## rrsr-1 (Ribosome biogenesis regulatory protein homolog), Caenorhabditis elegans [Q9XVT0]

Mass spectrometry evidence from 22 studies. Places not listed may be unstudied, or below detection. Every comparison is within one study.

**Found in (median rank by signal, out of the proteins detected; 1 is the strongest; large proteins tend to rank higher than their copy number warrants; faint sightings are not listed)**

• gonad | #370 of 2500 (1 study)
• L4 larva | #930 of 6000 (1 study)
• young adult | #1100 of 5200 (2 studies)
• whole animal | #1100 of 5000 (3 studies, 920 to 1300)
• whole body | #1200 of 5200 (6 studies, 820 to 2000)
• whole organism | #1200 of 4500 (5 studies, 670 to 1600)
• larva | #1500 of 3300 (1 study)
• intestine | #1300 of 2100 (1 study)

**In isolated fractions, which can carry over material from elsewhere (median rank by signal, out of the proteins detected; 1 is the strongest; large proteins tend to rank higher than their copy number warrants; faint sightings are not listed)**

• L4 larva, mitochondria | #580 of 5900 (1 study)
• whole animal, polysomes | #670 of 2900 (1 study)
• whole animal, insoluble fraction | #1100 of 3900 (1 study)

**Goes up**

• L3 larvae (exiting dauer) vs dauer larvae [whole daf-2(e1370) mutant Caenorhabditis elegans larvae]: quantified only in L3 larva (n=3)
• added Hsp16.2 vs no added chaperone [insoluble fraction of lysate from non-synchronized hsp-17 deletion Caenorhabditis elegans heated at 37 °C]: 9.7-fold (n=4)
• ncl-1 RNAi vs control RNAi at adult day 6 [whole adult Caenorhabditis elegans worms fed E. coli HT115]: 1.7-fold (n=5)
• ncl-1 RNAi vs control RNAi at adult day 12 [whole adult Caenorhabditis elegans worms fed E. coli HT115]: 2.5-fold (n=5)

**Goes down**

• adult day 5 vs adult day 1 [single whole adult Caenorhabditis elegans worms]: 1.6-fold (n=11)
• added Hsp17 vs no added chaperone [soluble fraction of lysate from non-synchronized hsp-17 deletion Caenorhabditis elegans heated at 37 °C]: 2-fold (n=4)
• added Sip1 vs no added chaperone [insoluble fraction of lysate from non-synchronized hsp-17 deletion Caenorhabditis elegans heated at 37 °C]: 1.9-fold (n=4)
• day 5 vs day 1 of adulthood, wild type [whole adult C. elegans worms]: 2-fold (n=4)
• day 15 vs day 1 of adulthood, wild type [whole adult C. elegans worms]: 3.2-fold (n=4)
• tif-1A RNAi vs control RNAi at adult day 12 [whole adult Caenorhabditis elegans worms fed E. coli HT115]: 1.6-fold (n=5)
• adult day 12 vs adult day 2, both control RNAi [whole adult Caenorhabditis elegans worms fed E. coli HT115]: 2.6-fold (n=5)

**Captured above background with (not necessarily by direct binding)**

• PID-1 immunoprecipitation from wild type vs from pid-1 mutant [anti-PID-1 immunoprecipitations from nongravid adult Caenorhabditis elegans extracts]: 2.8-fold (n=4)
• UV-crosslinked vs non-crosslinked oligo(dT) capture, vhl-1(ok161) mutant [oligo(dT) pull-downs from young adult vhl-1(ok161) mutant Caenorhabditis elegans worms]: 12-fold (n=2)

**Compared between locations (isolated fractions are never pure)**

• gonad vs intestine, single-worm tissue [Caenorhabditis elegans]: 8.8-fold higher (n=6)
• gonad vs intestine, tissue pooled from five worms [Caenorhabditis elegans]: 2.2-fold higher (n=4)
• gonad vs intestine [Caenorhabditis elegans]: 5.2-fold higher (n=3)